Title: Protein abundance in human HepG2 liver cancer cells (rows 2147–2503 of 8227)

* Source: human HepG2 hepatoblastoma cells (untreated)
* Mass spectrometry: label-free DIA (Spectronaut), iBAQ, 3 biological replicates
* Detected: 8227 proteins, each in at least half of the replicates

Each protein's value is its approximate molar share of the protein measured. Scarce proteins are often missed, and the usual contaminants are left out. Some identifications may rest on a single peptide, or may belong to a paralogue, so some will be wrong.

{"rank": 2147, "gene_name": "GLRX5", "amount (ppm)": 36}
{"rank": 2148, "gene_name": "SMYD5", "amount (ppm)": 36}
{"rank": 2149, "gene_name": "GNA11", "amount (ppm)": 36}
{"rank": 2150, "gene_name": "HMGCS2", "amount (ppm)": 36}
{"rank": 2151, "gene_name": "MGAT1", "amount (ppm)": 36}
{"rank": 2152, "gene_name": "DDX54", "amount (ppm)": 36}
{"rank": 2153, "gene_name": "VRK1", "amount (ppm)": 36}
{"rank": 2154, "gene_name": "DYNLL2", "amount (ppm)": 36}
{"rank": 2155, "gene_name": "RRM1", "amount (ppm)": 36}
{"rank": 2156, "gene_name": "CCDC12", "amount (ppm)": 36}
{"rank": 2157, "gene_name": "RAP1A", "amount (ppm)": 36}
{"rank": 2158, "gene_name": "TMEM167A", "amount (ppm)": 36}
{"rank": 2159, "gene_name": "MAP2K3", "amount (ppm)": 36}
{"rank": 2160, "gene_name": "MPHOSPH10", "amount (ppm)": 36}
{"rank": 2161, "gene_name": "AUP1", "amount (ppm)": 36}
{"rank": 2162, "gene_name": "PPP1R14B", "amount (ppm)": 36}
{"rank": 2163, "gene_name": "RDH11", "amount (ppm)": 36}
{"rank": 2164, "gene_name": "HDGFL2", "amount (ppm)": 36}
{"rank": 2165, "gene_name": "ECPAS", "amount (ppm)": 36}
{"rank": 2166, "gene_name": "PKP2", "amount (ppm)": 36}
{"rank": 2167, "gene_name": "PTGR1", "amount (ppm)": 36}
{"rank": 2168, "gene_name": "AKAP1", "amount (ppm)": 36}
{"rank": 2169, "gene_name": "UBL4A", "amount (ppm)": 36}
{"rank": 2170, "gene_name": "EHD3", "amount (ppm)": 36}
{"rank": 2171, "gene_name": "ARSB", "amount (ppm)": 36}
{"rank": 2172, "gene_name": "CAD", "amount (ppm)": 35}
{"rank": 2173, "gene_name": "AHCYL2", "amount (ppm)": 35}
{"rank": 2174, "gene_name": "SMC2", "amount (ppm)": 35}
{"rank": 2175, "gene_name": "GDI1", "amount (ppm)": 35}
{"rank": 2176, "gene_name": "PPA2", "amount (ppm)": 35}
{"rank": 2177, "gene_name": "ARL3", "amount (ppm)": 35}
{"rank": 2178, "gene_name": "S100A10", "amount (ppm)": 35}
{"rank": 2179, "gene_name": "CRTAP", "amount (ppm)": 35}
{"rank": 2180, "gene_name": "LMO7", "amount (ppm)": 35}
{"rank": 2181, "gene_name": "CRAT", "amount (ppm)": 35}
{"rank": 2182, "gene_name": "EFCAB13", "amount (ppm)": 35}
{"rank": 2183, "gene_name": "ATP5PF", "amount (ppm)": 35}
{"rank": 2184, "gene_name": "CTPS2", "amount (ppm)": 35}
{"rank": 2185, "gene_name": "NDUFB11", "amount (ppm)": 35}
{"rank": 2186, "gene_name": "SCD", "amount (ppm)": 35}
{"rank": 2187, "gene_name": "PEF1", "amount (ppm)": 35}
{"rank": 2188, "gene_name": "P3H1", "amount (ppm)": 35}
{"rank": 2189, "gene_name": "PRKCD", "amount (ppm)": 35}
{"rank": 2190, "gene_name": "ACSS1", "amount (ppm)": 35}
{"rank": 2191, "gene_name": "CDC73", "amount (ppm)": 35}
{"rank": 2192, "gene_name": "RNF114", "amount (ppm)": 35}
{"rank": 2193, "gene_name": "HNRNPLL", "amount (ppm)": 35}
{"rank": 2194, "gene_name": "PSMG2", "amount (ppm)": 35}
{"rank": 2195, "gene_name": "RAP2C", "amount (ppm)": 35}
{"rank": 2196, "gene_name": "CDK11B", "amount (ppm)": 35}
{"rank": 2197, "gene_name": "SUPT4H1", "amount (ppm)": 35}
{"rank": 2198, "gene_name": "NUP98", "amount (ppm)": 35}
{"rank": 2199, "gene_name": "TMEM126A", "amount (ppm)": 35}
{"rank": 2200, "gene_name": "STX5", "amount (ppm)": 35}
{"rank": 2201, "gene_name": "PDCL3", "amount (ppm)": 35}
{"rank": 2202, "gene_name": "CBR3", "amount (ppm)": 35}
{"rank": 2203, "gene_name": "NUFIP2", "amount (ppm)": 34}
{"rank": 2204, "gene_name": "EXOSC3", "amount (ppm)": 34}
{"rank": 2205, "gene_name": "RNMT", "amount (ppm)": 34}
{"rank": 2206, "gene_name": "TIPRL", "amount (ppm)": 34}
{"rank": 2207, "gene_name": "RAB8A", "amount (ppm)": 34}
{"rank": 2208, "gene_name": "MRPL20", "amount (ppm)": 34}
{"rank": 2209, "gene_name": "MRPS14", "amount (ppm)": 34}
{"rank": 2210, "gene_name": "FN3KRP", "amount (ppm)": 34}
{"rank": 2211, "gene_name": "POLR2C", "amount (ppm)": 34}
{"rank": 2212, "gene_name": "LUC7L3", "amount (ppm)": 34}
{"rank": 2213, "gene_name": "RRP15", "amount (ppm)": 34}
{"rank": 2214, "gene_name": "EXOSC8", "amount (ppm)": 34}
{"rank": 2215, "gene_name": "TIGAR", "amount (ppm)": 34}
{"rank": 2216, "gene_name": "NXN", "amount (ppm)": 34}
{"rank": 2217, "gene_name": "NAGK", "amount (ppm)": 34}
{"rank": 2218, "gene_name": "PAK1IP1", "amount (ppm)": 34}
{"rank": 2219, "gene_name": "NUP210", "amount (ppm)": 34}
{"rank": 2220, "gene_name": "UNC45A", "amount (ppm)": 34}
{"rank": 2221, "gene_name": "CARS2", "amount (ppm)": 34}
{"rank": 2222, "gene_name": "SFXN3", "amount (ppm)": 34}
{"rank": 2223, "gene_name": "AGFG2", "amount (ppm)": 34}
{"rank": 2224, "gene_name": "NDRG3", "amount (ppm)": 34}
{"rank": 2225, "gene_name": "GOSR1", "amount (ppm)": 34}
{"rank": 2226, "gene_name": "MRRF", "amount (ppm)": 34}
{"rank": 2227, "gene_name": "NDUFA1", "amount (ppm)": 34}
{"rank": 2228, "gene_name": "EXOC7", "amount (ppm)": 34}
{"rank": 2229, "gene_name": "SUN2", "amount (ppm)": 33}
{"rank": 2230, "gene_name": "FAM98A", "amount (ppm)": 33}
{"rank": 2231, "gene_name": "LARP4", "amount (ppm)": 33}
{"rank": 2232, "gene_name": "SMARCB1", "amount (ppm)": 33}
{"rank": 2233, "gene_name": "TMEM11", "amount (ppm)": 33}
{"rank": 2234, "gene_name": "POLR1D", "amount (ppm)": 33}
{"rank": 2235, "gene_name": "CHCHD6", "amount (ppm)": 33}
{"rank": 2236, "gene_name": "NOL10", "amount (ppm)": 33}
{"rank": 2237, "gene_name": "DLG1", "amount (ppm)": 33}
{"rank": 2238, "gene_name": "LARS2", "amount (ppm)": 33}
{"rank": 2239, "gene_name": "ORC4", "amount (ppm)": 33}
{"rank": 2240, "gene_name": "AP3B1", "amount (ppm)": 33}
{"rank": 2241, "gene_name": "TCOF1", "amount (ppm)": 33}
{"rank": 2242, "gene_name": "SEC24B", "amount (ppm)": 33}
{"rank": 2243, "gene_name": "GTF3C5", "amount (ppm)": 33}
{"rank": 2244, "gene_name": "MINPP1", "amount (ppm)": 33}
{"rank": 2245, "gene_name": "OGFOD1", "amount (ppm)": 33}
{"rank": 2246, "gene_name": "NDUFAF4", "amount (ppm)": 33}
{"rank": 2247, "gene_name": "MRFAP1", "amount (ppm)": 33}
{"rank": 2248, "gene_name": "S100A1", "amount (ppm)": 33}
{"rank": 2249, "gene_name": "UTP11", "amount (ppm)": 33}
{"rank": 2250, "gene_name": "EXOSC5", "amount (ppm)": 33}
{"rank": 2251, "gene_name": "CTSL", "amount (ppm)": 33}
{"rank": 2252, "gene_name": "FLII", "amount (ppm)": 33}
{"rank": 2253, "gene_name": "DHFR", "amount (ppm)": 33}
{"rank": 2254, "gene_name": "ASGR2", "amount (ppm)": 33}
{"rank": 2255, "gene_name": "TSG101", "amount (ppm)": 33}
{"rank": 2256, "gene_name": "TAPBP", "amount (ppm)": 33}
{"rank": 2257, "gene_name": "DIS3", "amount (ppm)": 33}
{"rank": 2258, "gene_name": "NUP50", "amount (ppm)": 33}
{"rank": 2259, "gene_name": "USP9X", "amount (ppm)": 33}
{"rank": 2260, "gene_name": "IGBP1", "amount (ppm)": 33}
{"rank": 2261, "gene_name": "NOP14", "amount (ppm)": 33}
{"rank": 2262, "gene_name": "TOM1", "amount (ppm)": 33}
{"rank": 2263, "gene_name": "SVBP", "amount (ppm)": 33}
{"rank": 2264, "gene_name": "NUCKS1", "amount (ppm)": 33}
{"rank": 2265, "gene_name": "HSDL1", "amount (ppm)": 33}
{"rank": 2266, "gene_name": "APOO", "amount (ppm)": 32}
{"rank": 2267, "gene_name": "GNAI2", "amount (ppm)": 32}
{"rank": 2268, "gene_name": "CSTF3", "amount (ppm)": 32}
{"rank": 2269, "gene_name": "NUP133", "amount (ppm)": 32}
{"rank": 2270, "gene_name": "TOMM5", "amount (ppm)": 32}
{"rank": 2271, "gene_name": "EARS2", "amount (ppm)": 32}
{"rank": 2272, "gene_name": "NSUN4", "amount (ppm)": 32}
{"rank": 2273, "gene_name": "RPP30", "amount (ppm)": 32}
{"rank": 2274, "gene_name": "ARL6IP4", "amount (ppm)": 32}
{"rank": 2275, "gene_name": "RRP1", "amount (ppm)": 32}
{"rank": 2276, "gene_name": "AASS", "amount (ppm)": 32}
{"rank": 2277, "gene_name": "SLC25A15", "amount (ppm)": 32}
{"rank": 2278, "gene_name": "NUP62", "amount (ppm)": 32}
{"rank": 2279, "gene_name": "STK4", "amount (ppm)": 32}
{"rank": 2280, "gene_name": "PTP4A1", "amount (ppm)": 32}
{"rank": 2281, "gene_name": "LSM1", "amount (ppm)": 32}
{"rank": 2282, "gene_name": "PCYT1B", "amount (ppm)": 32}
{"rank": 2283, "gene_name": "PRRC2C", "amount (ppm)": 32}
{"rank": 2284, "gene_name": "NT5C", "amount (ppm)": 32}
{"rank": 2285, "gene_name": "NOC4L", "amount (ppm)": 32}
{"rank": 2286, "gene_name": "RCC1L", "amount (ppm)": 32}
{"rank": 2287, "gene_name": "SDF2L1", "amount (ppm)": 32}
{"rank": 2288, "gene_name": "EIF2B3", "amount (ppm)": 32}
{"rank": 2289, "gene_name": "PPIG", "amount (ppm)": 32}
{"rank": 2290, "gene_name": "XYLB", "amount (ppm)": 32}
{"rank": 2291, "gene_name": "RNF169", "amount (ppm)": 32}
{"rank": 2292, "gene_name": "RAB11B", "amount (ppm)": 32}
{"rank": 2293, "gene_name": "IPO9", "amount (ppm)": 32}
{"rank": 2294, "gene_name": "UBE2G2", "amount (ppm)": 32}
{"rank": 2295, "gene_name": "WASF2", "amount (ppm)": 32}
{"rank": 2296, "gene_name": "SCAMP4", "amount (ppm)": 32}
{"rank": 2297, "gene_name": "GTF2B", "amount (ppm)": 32}
{"rank": 2298, "gene_name": "MRPL2", "amount (ppm)": 32}
{"rank": 2299, "gene_name": "TMED1", "amount (ppm)": 32}
{"rank": 2300, "gene_name": "LIMA1", "amount (ppm)": 32}
{"rank": 2301, "gene_name": "RCL1", "amount (ppm)": 32}
{"rank": 2302, "gene_name": "WDR46", "amount (ppm)": 32}
{"rank": 2303, "gene_name": "TCAF1", "amount (ppm)": 31}
{"rank": 2304, "gene_name": "MT-ND1", "amount (ppm)": 31}
{"rank": 2305, "gene_name": "SSU72", "amount (ppm)": 31}
{"rank": 2306, "gene_name": "PPP6C", "amount (ppm)": 31}
{"rank": 2307, "gene_name": "EIF2B5", "amount (ppm)": 31}
{"rank": 2308, "gene_name": "ABCF2", "amount (ppm)": 31}
{"rank": 2309, "gene_name": "PGC", "amount (ppm)": 31}
{"rank": 2310, "gene_name": "MTHFS", "amount (ppm)": 31}
{"rank": 2311, "gene_name": "CHMP3", "amount (ppm)": 31}
{"rank": 2312, "gene_name": "CSNK1D", "amount (ppm)": 31}
{"rank": 2313, "gene_name": "GOLPH3", "amount (ppm)": 31}
{"rank": 2314, "gene_name": "PRKACA", "amount (ppm)": 31}
{"rank": 2315, "gene_name": "VAMP3", "amount (ppm)": 31}
{"rank": 2316, "gene_name": "HSPA4L", "amount (ppm)": 31}
{"rank": 2317, "gene_name": "TUBB4A", "amount (ppm)": 31}
{"rank": 2318, "gene_name": "PHLDA1", "amount (ppm)": 31}
{"rank": 2319, "gene_name": "C1D", "amount (ppm)": 31}
{"rank": 2320, "gene_name": "MFF", "amount (ppm)": 31}
{"rank": 2321, "gene_name": "UTP15", "amount (ppm)": 31}
{"rank": 2322, "gene_name": "CUL3", "amount (ppm)": 31}
{"rank": 2323, "gene_name": "POLR2H", "amount (ppm)": 31}
{"rank": 2324, "gene_name": "RCN2", "amount (ppm)": 31}
{"rank": 2325, "gene_name": "LCMT1", "amount (ppm)": 31}
{"rank": 2326, "gene_name": "CEBPZ", "amount (ppm)": 31}
{"rank": 2327, "gene_name": "FMO5", "amount (ppm)": 31}
{"rank": 2328, "gene_name": "METTL3", "amount (ppm)": 31}
{"rank": 2329, "gene_name": "RIDA", "amount (ppm)": 31}
{"rank": 2330, "gene_name": "WRNIP1", "amount (ppm)": 31}
{"rank": 2331, "gene_name": "PEG3", "amount (ppm)": 31}
{"rank": 2332, "gene_name": "ARFGAP3", "amount (ppm)": 31}
{"rank": 2333, "gene_name": "CPT2", "amount (ppm)": 31}
{"rank": 2334, "gene_name": "UCK2", "amount (ppm)": 31}
{"rank": 2335, "gene_name": "NUMA1", "amount (ppm)": 31}
{"rank": 2336, "gene_name": "AACS", "amount (ppm)": 31}
{"rank": 2337, "gene_name": "SPATA20", "amount (ppm)": 31}
{"rank": 2338, "gene_name": "MPI", "amount (ppm)": 31}
{"rank": 2339, "gene_name": "CBR4", "amount (ppm)": 31}
{"rank": 2340, "gene_name": "GEMIN8", "amount (ppm)": 31}
{"rank": 2341, "gene_name": "COPG2", "amount (ppm)": 31}
{"rank": 2342, "gene_name": "GOSR2", "amount (ppm)": 31}
{"rank": 2343, "gene_name": "RABIF", "amount (ppm)": 31}
{"rank": 2344, "gene_name": "TBL3", "amount (ppm)": 31}
{"rank": 2345, "gene_name": "NUP107", "amount (ppm)": 31}
{"rank": 2346, "gene_name": "RABL6", "amount (ppm)": 31}
{"rank": 2347, "gene_name": "PPP1R11", "amount (ppm)": 31}
{"rank": 2348, "gene_name": "SPTLC1", "amount (ppm)": 31}
{"rank": 2349, "gene_name": "CCS", "amount (ppm)": 31}
{"rank": 2350, "gene_name": "EIF2B2", "amount (ppm)": 31}
{"rank": 2351, "gene_name": "RBM28", "amount (ppm)": 31}
{"rank": 2352, "gene_name": "CMAS", "amount (ppm)": 31}
{"rank": 2353, "gene_name": "COPS7B", "amount (ppm)": 31}
{"rank": 2354, "gene_name": "PAF1", "amount (ppm)": 31}
{"rank": 2355, "gene_name": "WDR82", "amount (ppm)": 30}
{"rank": 2356, "gene_name": "ADD3", "amount (ppm)": 30}
{"rank": 2357, "gene_name": "RBM4", "amount (ppm)": 30}
{"rank": 2358, "gene_name": "HMGCL", "amount (ppm)": 30}
{"rank": 2359, "gene_name": "ARL8B", "amount (ppm)": 30}
{"rank": 2360, "gene_name": "JUP", "amount (ppm)": 30}
{"rank": 2361, "gene_name": "QPCTL", "amount (ppm)": 30}
{"rank": 2362, "gene_name": "LAS1L", "amount (ppm)": 30}
{"rank": 2363, "gene_name": "NADK2", "amount (ppm)": 30}
{"rank": 2364, "gene_name": "SELENOI", "amount (ppm)": 30}
{"rank": 2365, "gene_name": "ATL2", "amount (ppm)": 30}
{"rank": 2366, "gene_name": "MTFP1", "amount (ppm)": 30}
{"rank": 2367, "gene_name": "CASP8", "amount (ppm)": 30}
{"rank": 2368, "gene_name": "THOC3", "amount (ppm)": 30}
{"rank": 2369, "gene_name": "MVK", "amount (ppm)": 30}
{"rank": 2370, "gene_name": "SUPT5H", "amount (ppm)": 30}
{"rank": 2371, "gene_name": "COX5A", "amount (ppm)": 30}
{"rank": 2372, "gene_name": "ALG2", "amount (ppm)": 30}
{"rank": 2373, "gene_name": "CUL1", "amount (ppm)": 30}
{"rank": 2374, "gene_name": "HCCS", "amount (ppm)": 30}
{"rank": 2375, "gene_name": "PCYT1A", "amount (ppm)": 30}
{"rank": 2376, "gene_name": "RPL22L1", "amount (ppm)": 30}
{"rank": 2377, "gene_name": "RAD21", "amount (ppm)": 30}
{"rank": 2378, "gene_name": "RFC3", "amount (ppm)": 30}
{"rank": 2379, "gene_name": "GAS2", "amount (ppm)": 30}
{"rank": 2380, "gene_name": "SDF4", "amount (ppm)": 30}
{"rank": 2381, "gene_name": "GPX2", "amount (ppm)": 30}
{"rank": 2382, "gene_name": "RHOG", "amount (ppm)": 30}
{"rank": 2383, "gene_name": "RBM10", "amount (ppm)": 30}
{"rank": 2384, "gene_name": "RABAC1", "amount (ppm)": 30}
{"rank": 2385, "gene_name": "HDDC2", "amount (ppm)": 30}
{"rank": 2386, "gene_name": "CRNKL1", "amount (ppm)": 30}
{"rank": 2387, "gene_name": "LCP1", "amount (ppm)": 30}
{"rank": 2388, "gene_name": "KDM1A", "amount (ppm)": 30}
{"rank": 2389, "gene_name": "CTBP1", "amount (ppm)": 30}
{"rank": 2390, "gene_name": "SMARCE1", "amount (ppm)": 30}
{"rank": 2391, "gene_name": "SARDH", "amount (ppm)": 30}
{"rank": 2392, "gene_name": "MAD2L1", "amount (ppm)": 30}
{"rank": 2393, "gene_name": "RPE", "amount (ppm)": 30}
{"rank": 2394, "gene_name": "TFB2M", "amount (ppm)": 30}
{"rank": 2395, "gene_name": "ELAC2", "amount (ppm)": 30}
{"rank": 2396, "gene_name": "CAVIN2", "amount (ppm)": 30}
{"rank": 2397, "gene_name": "MAOA", "amount (ppm)": 30}
{"rank": 2398, "gene_name": "PLRG1", "amount (ppm)": 30}
{"rank": 2399, "gene_name": "MPHOSPH6", "amount (ppm)": 30}
{"rank": 2400, "gene_name": "THBS1", "amount (ppm)": 30}
{"rank": 2401, "gene_name": "DIMT1", "amount (ppm)": 30}
{"rank": 2402, "gene_name": "ARPC1A", "amount (ppm)": 29}
{"rank": 2403, "gene_name": "MAK16", "amount (ppm)": 29}
{"rank": 2404, "gene_name": "NACAD", "amount (ppm)": 29}
{"rank": 2405, "gene_name": "EXOSC7", "amount (ppm)": 29}
{"rank": 2406, "gene_name": "SHARPIN", "amount (ppm)": 29}
{"rank": 2407, "gene_name": "ATP6V1D", "amount (ppm)": 29}
{"rank": 2408, "gene_name": "TSSC4", "amount (ppm)": 29}
{"rank": 2409, "gene_name": "CERS2", "amount (ppm)": 29}
{"rank": 2410, "gene_name": "LAMC1", "amount (ppm)": 29}
{"rank": 2411, "gene_name": "VAV2", "amount (ppm)": 29}
{"rank": 2412, "gene_name": "ATG3", "amount (ppm)": 29}
{"rank": 2413, "gene_name": "NUP214", "amount (ppm)": 29}
{"rank": 2414, "gene_name": "RANBP9", "amount (ppm)": 29}
{"rank": 2415, "gene_name": "PPIL4", "amount (ppm)": 29}
{"rank": 2416, "gene_name": "CENPV", "amount (ppm)": 29}
{"rank": 2417, "gene_name": "SLC25A20", "amount (ppm)": 29}
{"rank": 2418, "gene_name": "LIN7C", "amount (ppm)": 29}
{"rank": 2419, "gene_name": "RMDN3", "amount (ppm)": 29}
{"rank": 2420, "gene_name": "HPCAL1", "amount (ppm)": 29}
{"rank": 2421, "gene_name": "PLBD2", "amount (ppm)": 29}
{"rank": 2422, "gene_name": "ELMOD2", "amount (ppm)": 29}
{"rank": 2423, "gene_name": "PICALM", "amount (ppm)": 29}
{"rank": 2424, "gene_name": "PRPF38A", "amount (ppm)": 29}
{"rank": 2425, "gene_name": "SREK1", "amount (ppm)": 29}
{"rank": 2426, "gene_name": "RPLP0P6", "amount (ppm)": 29}
{"rank": 2427, "gene_name": "ARMC1", "amount (ppm)": 29}
{"rank": 2428, "gene_name": "GOPC", "amount (ppm)": 29}
{"rank": 2429, "gene_name": "ORM2", "amount (ppm)": 29}
{"rank": 2430, "gene_name": "PSAP", "amount (ppm)": 29}
{"rank": 2431, "gene_name": "PAIP1", "amount (ppm)": 29}
{"rank": 2432, "gene_name": "RAB35", "amount (ppm)": 29}
{"rank": 2433, "gene_name": "POLE3", "amount (ppm)": 29}
{"rank": 2434, "gene_name": "MAP2K1", "amount (ppm)": 29}
{"rank": 2435, "gene_name": "NCBP1", "amount (ppm)": 29}
{"rank": 2436, "gene_name": "PDPR", "amount (ppm)": 29}
{"rank": 2437, "gene_name": "ARHGEF1", "amount (ppm)": 29}
{"rank": 2438, "gene_name": "CPSF3", "amount (ppm)": 29}
{"rank": 2439, "gene_name": "THOC6", "amount (ppm)": 29}
{"rank": 2440, "gene_name": "RBM22", "amount (ppm)": 29}
{"rank": 2441, "gene_name": "UBE2H", "amount (ppm)": 29}
{"rank": 2442, "gene_name": "AAR2", "amount (ppm)": 29}
{"rank": 2443, "gene_name": "WDR43", "amount (ppm)": 29}
{"rank": 2444, "gene_name": "KLC1", "amount (ppm)": 29}
{"rank": 2445, "gene_name": "COA7", "amount (ppm)": 29}
{"rank": 2446, "gene_name": "ERAL1", "amount (ppm)": 29}
{"rank": 2447, "gene_name": "EMC3", "amount (ppm)": 29}
{"rank": 2448, "gene_name": "PLOD2", "amount (ppm)": 28}
{"rank": 2449, "gene_name": "TCEA2", "amount (ppm)": 28}
{"rank": 2450, "gene_name": "BCKDHA", "amount (ppm)": 28}
{"rank": 2451, "gene_name": "CKS1B", "amount (ppm)": 28}
{"rank": 2452, "gene_name": "GPD1L", "amount (ppm)": 28}
{"rank": 2453, "gene_name": "EIPR1", "amount (ppm)": 28}
{"rank": 2454, "gene_name": "TM9SF1", "amount (ppm)": 28}
{"rank": 2455, "gene_name": "LAMTOR1", "amount (ppm)": 28}
{"rank": 2456, "gene_name": "MTA2", "amount (ppm)": 28}
{"rank": 2457, "gene_name": "SUPT6H", "amount (ppm)": 28}
{"rank": 2458, "gene_name": "PARN", "amount (ppm)": 28}
{"rank": 2459, "gene_name": "LACTB2", "amount (ppm)": 28}
{"rank": 2460, "gene_name": "IWS1", "amount (ppm)": 28}
{"rank": 2461, "gene_name": "ALG1", "amount (ppm)": 28}
{"rank": 2462, "gene_name": "METTL14", "amount (ppm)": 28}
{"rank": 2463, "gene_name": "SMAP2", "amount (ppm)": 28}
{"rank": 2464, "gene_name": "FXR2", "amount (ppm)": 28}
{"rank": 2465, "gene_name": "ACAD9", "amount (ppm)": 28}
{"rank": 2466, "gene_name": "CHMP1B", "amount (ppm)": 28}
{"rank": 2467, "gene_name": "CRELD1", "amount (ppm)": 28}
{"rank": 2468, "gene_name": "TGFBI", "amount (ppm)": 28}
{"rank": 2469, "gene_name": "MCAT", "amount (ppm)": 28}
{"rank": 2470, "gene_name": "ARFIP1", "amount (ppm)": 28}
{"rank": 2471, "gene_name": "GIPC1", "amount (ppm)": 28}
{"rank": 2472, "gene_name": "CCN2", "amount (ppm)": 28}
{"rank": 2473, "gene_name": "LAMTOR2", "amount (ppm)": 28}
{"rank": 2474, "gene_name": "CAB39", "amount (ppm)": 28}
{"rank": 2475, "gene_name": "ZNF706", "amount (ppm)": 28}
{"rank": 2476, "gene_name": "PRNP", "amount (ppm)": 28}
{"rank": 2477, "gene_name": "CUTA", "amount (ppm)": 28}
{"rank": 2478, "gene_name": "SDCBP", "amount (ppm)": 28}
{"rank": 2479, "gene_name": "UBA3", "amount (ppm)": 28}
{"rank": 2480, "gene_name": "WDR74", "amount (ppm)": 28}
{"rank": 2481, "gene_name": "TRNT1", "amount (ppm)": 28}
{"rank": 2482, "gene_name": "MTCH1", "amount (ppm)": 28}
{"rank": 2483, "gene_name": "AUH", "amount (ppm)": 28}
{"rank": 2484, "gene_name": "PARD6B", "amount (ppm)": 28}
{"rank": 2485, "gene_name": "ACACA", "amount (ppm)": 28}
{"rank": 2486, "gene_name": "SLC35B2", "amount (ppm)": 28}
{"rank": 2487, "gene_name": "DDX52", "amount (ppm)": 28}
{"rank": 2488, "gene_name": "ESF1", "amount (ppm)": 28}
{"rank": 2489, "gene_name": "ASF1A", "amount (ppm)": 28}
{"rank": 2490, "gene_name": "KHK", "amount (ppm)": 27}
{"rank": 2491, "gene_name": "MT-ATP6", "amount (ppm)": 27}
{"rank": 2492, "gene_name": "SDF2", "amount (ppm)": 27}
{"rank": 2493, "gene_name": "CFDP1", "amount (ppm)": 27}
{"rank": 2494, "gene_name": "AMDHD2", "amount (ppm)": 27}
{"rank": 2495, "gene_name": "NDUFAF7", "amount (ppm)": 27}
{"rank": 2496, "gene_name": "DDX24", "amount (ppm)": 27}
{"rank": 2497, "gene_name": "GNA13", "amount (ppm)": 27}
{"rank": 2498, "gene_name": "MPG", "amount (ppm)": 27}
{"rank": 2499, "gene_name": "CAP2", "amount (ppm)": 27}
{"rank": 2500, "gene_name": "PPP5C", "amount (ppm)": 27}
{"rank": 2501, "gene_name": "LYPLAL1", "amount (ppm)": 27}
{"rank": 2502, "gene_name": "COX7C", "amount (ppm)": 27}
{"rank": 2503, "gene_name": "SRPK1", "amount (ppm)": 27}